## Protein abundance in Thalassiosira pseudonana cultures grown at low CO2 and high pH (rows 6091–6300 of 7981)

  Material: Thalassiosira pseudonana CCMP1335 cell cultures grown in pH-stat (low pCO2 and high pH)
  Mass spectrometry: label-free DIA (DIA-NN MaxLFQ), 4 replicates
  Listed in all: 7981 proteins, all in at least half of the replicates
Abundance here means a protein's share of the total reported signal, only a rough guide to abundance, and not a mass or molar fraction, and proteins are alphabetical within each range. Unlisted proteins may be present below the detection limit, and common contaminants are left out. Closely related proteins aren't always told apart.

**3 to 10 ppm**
gene	protein_id	protein
THAPSDRAFT_25813	B8CG47	FAD-binding FR-type domain-containing protein
THAPSDRAFT_269893	B8CDX1	Toprim domain-containing protein
THAPSDRAFT_6090	B8C5I8	Phospholipase/carboxylesterase/thioesterase domain-containing protein
THAPSDRAFT_6603	B8C4T0	Chitin-binding type-2 domain-containing protein
THAPS_38110	B5YLK5	Fe2OG dioxygenase domain-containing protein
THAPS_7120	B5YNE5	asparaginase

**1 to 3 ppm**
gene	accession	protein
AAT1_1	B8C5Z6	Acetyl-coa acetyltransferase
ACD3	B8C661	Short/branched chain specific acyl-CoA dehydrogenase, mitochondrial
CEN1	B5YN41	Centrin-like protein
MYB16	B8C5L1	MYB DNA binding protein/ transcription factor-like protein
MYB9	B8BTP2	MYB DNA binding protein/ transcription factor-like protein
MYO6	B8CCI4	Myosin heavy chain-like protein
NIFU_1	B8BR62	NifU like protein
NTT7	B8BXK0	ADP,ATP carrier protein
NTT8	B8C5C7	ADP,ATP carrier protein
THAPSDRAFT_1011	B8BT31	protein-tyrosine-phosphatase
THAPSDRAFT_10232	B8CDB1	Autophagy protein 5
THAPSDRAFT_10358	B8LCE9	Uncharacterized protein
THAPSDRAFT_10397	B8LCI9	EF-hand domain-containing protein
THAPSDRAFT_1054	B8BT75	Uncharacterized protein
THAPSDRAFT_1069	B8BPW3	DUF155 domain-containing protein
THAPSDRAFT_11168	B8LD92	HMG box domain-containing protein
THAPSDRAFT_11196	B8LDC0	Uncharacterized protein
THAPSDRAFT_11332	B8LDQ6	3-hydroxyisobutyryl-coenzyme A hydrolase
THAPSDRAFT_11510	B8CER1	Uncharacterized protein
THAPSDRAFT_11530	B8CET3	Uncharacterized protein
THAPSDRAFT_11656	B8CF62	Sulfotransferase domain-containing protein
THAPSDRAFT_11700	B8CFB1	START domain-containing protein
THAPSDRAFT_11998	B8CG62	Uncharacterized protein
THAPSDRAFT_1203	B8BQ92	Uncharacterized protein
THAPSDRAFT_1418	B8BQW4	Peptidyl-prolyl cis-trans isomerase
THAPSDRAFT_1451	B8BQZ9	Proteasome alpha-type subunits domain-containing protein
THAPSDRAFT_14979	B8BW16	phosphoserine transaminase
THAPSDRAFT_15545	B8CEZ7	DNA/pantothenate metabolism flavoprotein C-terminal domain-containing protein
THAPSDRAFT_1674	B8BRL9	Uncharacterized protein
THAPSDRAFT_1873	B8BS63	Uncharacterized protein
THAPSDRAFT_1907	B8BS96	SET domain-containing protein
THAPSDRAFT_20579	B8BSS1	Uncharacterized protein
THAPSDRAFT_20769	B8BQK6	Carotenoid oxygenase
THAPSDRAFT_20843	B8BR18	Uncharacterized protein
THAPSDRAFT_20884	B8BR95	Uncharacterized protein
THAPSDRAFT_20964	B8BRQ6	Methyltransferase domain-containing protein
THAPSDRAFT_21143	B8BTJ9	Uncharacterized protein
THAPSDRAFT_21259	B8BU94	Sugar phosphate transporter domain-containing protein
THAPSDRAFT_21342	B8BUS6	DUF6824 domain-containing protein
THAPSDRAFT_21364	B8BUX4	Uncharacterized protein
THAPSDRAFT_21368	B8BUY6	Uncharacterized protein
THAPSDRAFT_21405	B8BV46	Uncharacterized protein
THAPSDRAFT_21416	B8BV62	Sulfotransferase domain-containing protein
THAPSDRAFT_21548	B8BVW6	DUF6824 domain-containing protein
THAPSDRAFT_21606	B8BWW3	Plant heme peroxidase family profile domain-containing protein
THAPSDRAFT_21663	B8BX87	Uncharacterized protein
THAPSDRAFT_21779	B8BXY8	RRM domain-containing protein
THAPSDRAFT_21784	B8BY01	RRM domain-containing protein
THAPSDRAFT_21809	B8BY47	Transmembrane protein
THAPSDRAFT_21971	B8BW73	Uncharacterized protein
THAPSDRAFT_22026	B8BWJ3	Uncharacterized protein
THAPSDRAFT_22166	B8C1D5	Uncharacterized protein
THAPSDRAFT_22215	B8BZ44	Chitin-binding type-2 domain-containing protein
THAPSDRAFT_2227	B8BTR5	Uncharacterized protein
THAPSDRAFT_22336	B8BZS5	J domain-containing protein
THAPSDRAFT_22379	B8BZZ9	Uncharacterized protein
THAPSDRAFT_22407	B8C068	Uncharacterized protein
THAPSDRAFT_2262	B8BTV3	TNase-like domain-containing protein
THAPSDRAFT_22720	B8C2T1	Uncharacterized protein
THAPSDRAFT_2282	B8BTX4	Uncharacterized protein
THAPSDRAFT_22991	B8C573	Nuclear speckle splicing regulatory protein 1 N-terminal domain-containing protein
THAPSDRAFT_23048	B8C5F8	Uncharacterized protein
THAPSDRAFT_23064	B8C5I1	Uncharacterized protein
THAPSDRAFT_23092	B8C5P8	Uncharacterized protein
THAPSDRAFT_23113	B8C5T9	Uncharacterized protein
THAPSDRAFT_23169	B8C652	Uncharacterized protein
THAPSDRAFT_2321	B8BU12	3'-5' exonuclease domain-containing protein
THAPSDRAFT_23984	B8C870	PNPLA domain-containing protein
THAPSDRAFT_24167	B8C9D4	TLC domain-containing protein
THAPSDRAFT_24214	B8C9M4	Uncharacterized protein
THAPSDRAFT_24549	B8CAN9	EF-hand domain-containing protein
THAPSDRAFT_24635	B8CB89	Uncharacterized protein
THAPSDRAFT_2479	B8BUH1	Endonuclease/exonuclease/phosphatase domain-containing protein
THAPSDRAFT_24829	B8CCC0	U-box domain-containing protein
THAPSDRAFT_24855	B8CCF8	Uncharacterized protein
THAPSDRAFT_24925	B8CCS9	ABC transporter domain-containing protein
THAPSDRAFT_24972	B8CD45	Uncharacterized protein
THAPSDRAFT_25061	B8CDM9	Uncharacterized protein
THAPSDRAFT_25141	B8LCL8	PDZ domain-containing protein
THAPSDRAFT_25248	B8CE33	Man(5)GlcNAc(2)-PP-dolichol translocation protein RFT1
THAPSDRAFT_25292	B8CEA5	Uncharacterized protein
THAPSDRAFT_25678	B8CF57	MalT-like TPR region domain-containing protein
THAPSDRAFT_25775	B8CFV7	RING-type domain-containing protein
THAPSDRAFT_25779	B8CFW5	Uncharacterized protein
THAPSDRAFT_2581	B8BUS4	SET domain-containing protein
THAPSDRAFT_261495	B8BVA2	Metalloprotease
THAPSDRAFT_261499	B8BVB8	Tha4/Hcf106 protein
THAPSDRAFT_261979	B8BWL4	Uncharacterized protein
THAPSDRAFT_262439	B8C245	GCN5 bromodomain-containing protein
THAPSDRAFT_262607	B8C3H6	WD40-repeat protein
THAPSDRAFT_262707	B8C536	Bifunctional lysine-specific demethylase and histidyl-hydroxylase
THAPSDRAFT_263006	B8C4H5	Prolyl 4-hydrolase-like protein
THAPSDRAFT_263492	B8C7U2	Pathogenesis-related transcription factor
THAPSDRAFT_263724	B8C9V7	Mitochondrial inner membrane protease subunit
THAPSDRAFT_263782	B8LBV8	Glycoside hydrolase
THAPSDRAFT_263845	B8LC97	RNA binding protein
THAPSDRAFT_263873	B8CA20	Mitochondrial carrier protein-like protein
THAPSDRAFT_264034	B8CBL0	PPM-type phosphatase domain-containing protein
THAPSDRAFT_264090	B8CBX9	DNA2/NAM7 helicase-like C-terminal domain-containing protein
THAPSDRAFT_264607	B8LDH3	CAAX farnesyl transferase
THAPSDRAFT_264879	B8CG17	YqgF/RNase H-like domain-containing protein
THAPSDRAFT_268890	B8C2S3	subtilisin
THAPSDRAFT_269158	B8C4A5	Hexose transporter 1
THAPSDRAFT_269456	B8C8L6	CNNM transmembrane domain-containing protein
THAPSDRAFT_269573	B8LC53	Probable papain cyctein protease
THAPSDRAFT_269660	B8CB32	Dynein axonemal assembly factor 11-like CS domain-containing protein
THAPSDRAFT_269798	B8CCR1	N-acetyltransferase domain-containing protein
THAPSDRAFT_270065	B8CFB4	WD40-repeat protein
THAPSDRAFT_270332	B8CCN4	serine O-acetyltransferase
THAPSDRAFT_27834	B8BZ30	Poly A polymerase head domain-containing protein
THAPSDRAFT_2855	B8BVJ0	Uncharacterized protein
THAPSDRAFT_2984	B8BVX1	Dynein heavy chain
THAPSDRAFT_2987	B8BVX4	Uncharacterized protein
THAPSDRAFT_30950	B8BRK5	alpha-1,2-Mannosidase
THAPSDRAFT_31223	B8BQX7	1-phosphatidylinositol 4-kinase
THAPSDRAFT_3135	B8BWX1	Uncharacterized protein
THAPSDRAFT_31551	B8BQH1	Aminotransferase class I/classII large domain-containing protein
THAPSDRAFT_3189	B8BX27	WHEP-TRS domain-containing protein
THAPSDRAFT_3286	B8BXC7	Glycosyltransferase family 92 protein
THAPSDRAFT_32920	B8BYR5	TsaA-like domain-containing protein
THAPSDRAFT_33067	B8BXS3	Transcription factor CBF/NF-Y/archaeal histone domain-containing protein
THAPSDRAFT_3359	B8BXK2	Uncharacterized protein
THAPSDRAFT_33775	B8C096	Methionine aminopeptidase
THAPSDRAFT_3379	B8BXM2	Uncharacterized protein
THAPSDRAFT_3414	B8BXQ7	Ubiquitin-like domain-containing protein
THAPSDRAFT_35107	B8C5I3	UBC core domain-containing protein
THAPSDRAFT_3529	B8BY18	3'-5' exonuclease domain-containing protein
THAPSDRAFT_3538	B8BY27	Uncharacterized protein
THAPSDRAFT_37302	B8CCR2	AB hydrolase-1 domain-containing protein
THAPSDRAFT_37564	B8CCN0	Pre-mrna splicing protein
THAPSDRAFT_3842	B8BYX9	Uncharacterized protein
THAPSDRAFT_3914	B8BWB5	Uncharacterized protein
THAPSDRAFT_3945	B8BWE8	Uncharacterized protein
THAPSDRAFT_4007	B8BWL3	Enoyl reductase (ER) domain-containing protein
THAPSDRAFT_4095	B8C0X2	SET domain-containing protein
THAPSDRAFT_4143	B8C118	Smr domain-containing protein
THAPSDRAFT_41953	B8LBM8	RNA-splicing ligase RtcB homolog
THAPSDRAFT_4254	B8C1C8	PHD-type domain-containing protein
THAPSDRAFT_4438	B8BZA1	Uncharacterized protein
THAPSDRAFT_4440	B8BZA3	SAP domain-containing protein
THAPSDRAFT_4858	B8C0H4	PDZ domain-containing protein
THAPSDRAFT_4916	B8C0N9	Uncharacterized protein
THAPSDRAFT_5075	B8C1W4	Hemerythrin-like domain-containing protein
THAPSDRAFT_5225	B8C2B6	Nucleoporin NSP1-like C-terminal domain-containing protein
THAPSDRAFT_5285	B8C2H4	HMG box domain-containing protein
THAPSDRAFT_5323	B8C2L2	tRNA threonylcarbamoyladenosine biosynthesis protein TsaE
THAPSDRAFT_5509	B8C341	Protein kinase domain-containing protein
THAPSDRAFT_5664	B8C3J5	Uncharacterized protein
THAPSDRAFT_5820	B8C3Z9	Uncharacterized protein
THAPSDRAFT_5904	B8C501	Cation/H+ exchanger transmembrane domain-containing protein
THAPSDRAFT_5916	B8C513	DNA helicase
THAPSDRAFT_6048	B8C5E8	EGF-like domain-containing protein
THAPSDRAFT_6123	B8C5M2	Uncharacterized protein
THAPSDRAFT_6140	B8C5N9	Uncharacterized protein
THAPSDRAFT_6292	B8C644	Uncharacterized protein
THAPSDRAFT_6395	B8C471	FAD-binding domain-containing protein
THAPSDRAFT_6426	B8C4A2	Uncharacterized protein
THAPSDRAFT_6532	B8C4L1	E2F-associated phosphoprotein
THAPSDRAFT_7426	B8C6H3	Uncharacterized protein
THAPSDRAFT_7479	B8C6M5	N-acetyltransferase domain-containing protein
THAPSDRAFT_7547	B8C6U3	Uncharacterized protein
THAPSDRAFT_8002	B8C848	Oxidation resistance protein 1
THAPSDRAFT_8062	B8C8A7	DUF445 domain-containing protein
THAPSDRAFT_8415	B8C9F1	Fe2OG dioxygenase domain-containing protein
THAPSDRAFT_8813	B8LC45	BTB domain-containing protein
THAPSDRAFT_8819	B8LC50	EF-hand domain-containing protein
THAPSDRAFT_899	B8BSR8	PPi-type phosphoenolpyruvate carboxykinase lobe 2 domain-containing protein
THAPSDRAFT_9011	B8CA46	VOC domain-containing protein
THAPSDRAFT_914	B8BST4	Uncharacterized protein
THAPSDRAFT_9166	B8CAJ5	Uncharacterized protein
THAPSDRAFT_9367	B8CB46	PDZ domain-containing protein
THAPSDRAFT_9635	B8CBW4	Sulfotransferase domain-containing protein
THAPSDRAFT_9643	B8CBX2	BZIP domain-containing protein
THAPSDRAFT_9684	B8CBZ9	Timeless N-terminal domain-containing protein
THAPSDRAFT_988	B8BT07	Uncharacterized protein
THAPSDRAFT_9959	B8CCS3	Uncharacterized protein
THAPSDRAFT_bd1763	B8LE12	Sulfotransferase domain-containing protein
THAPSDRAFT_bd624	B8LDY2	Nucleotide-diphospho-sugar transferase domain-containing protein
THAPSDRAFT_bd755	B8LE87	N-acetyltransferase domain-containing protein
THAPSDRAFT_bd945	B8LEL3	Orc1-like AAA ATPase domain-containing protein
THAPSDRAFT_bd951	B8LEP5	Protein xylosyltransferase
THAPS_10777	B5YLG9	Sulfotransferase domain-containing protein
THAPS_10948	B5YLZ1	Helicase-associated domain-containing protein
THAPS_15007	B5YP37	PUM-HD domain-containing protein
THAPS_17039	B5YP39	3-hydroxyisobutyrate dehydrogenase
THAPS_19094	B5YNN3	Protein kinase domain-containing protein
THAPS_23368	B5YMC3	Nucleotide exchange factor Fes1 domain-containing protein
THAPS_23379	B5YME1	F-box domain-containing protein
THAPS_23403	B5YMJ9	Ankyrin
THAPS_23494	B5YN69	Uncharacterized protein
THAPS_25338	B5YLL7	Uncharacterized protein
THAPS_25340	B5YLM2	AB hydrolase-1 domain-containing protein
THAPS_25342	B5YLN1	Uncharacterized protein
THAPS_25388	B5YLZ7	Ribosomal RNA large subunit methyltransferase K/L-like methyltransferase domain-containing protein
THAPS_25429	B5YM74	Uncharacterized protein
THAPS_263092	B5YMF0	subtilisin
THAPS_263297	B5YNX4	GH18 domain-containing protein
THAPS_35323	B5YMY4	RRM domain-containing protein
THAPS_6665	B5YP59	Exportin-1/Importin-beta-like domain-containing protein
THAPS_6905	B5YMT8	Uncharacterized protein
THAPS_6997	B5YN25	Uncharacterized protein
THAPS_7206	B5YNM7	Chromosome segregation in meiosis protein 3 domain-containing protein
THAPS_7261	B5YNT0	Uncharacterized protein
THAPS_7271	B5YNU0	Uncharacterized protein